# gpx4, Glutathione peroxidase in Xenopus tropicalis [A0A8J0QH96]

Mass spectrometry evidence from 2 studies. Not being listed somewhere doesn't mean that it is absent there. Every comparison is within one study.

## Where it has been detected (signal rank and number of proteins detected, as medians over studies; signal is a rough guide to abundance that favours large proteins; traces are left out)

- toe tip with claw: no. 450 of 2100 (1 study)
- embryo: no. 460 of 1900 (1 study)
- toe tip: no. 580 of 2300 (1 study)
- back skin: no. 570 of 2100 (1 study)